== Glycine max LOC100816539 – Ig-like domain-containing protein ==

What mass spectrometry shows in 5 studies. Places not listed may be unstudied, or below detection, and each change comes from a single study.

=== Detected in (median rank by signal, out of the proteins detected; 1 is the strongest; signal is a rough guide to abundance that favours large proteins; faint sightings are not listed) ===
miso (microbial community with Glycine max) — no. 640 of 1200 (1 study)
leaf — no. 1700 of 7200 (1 study)
radicle — no. 1800 of 3100 (1 study)
root — no. 2400 of 5500 (1 study)
seed — no. 2200 of 3500 (1 study)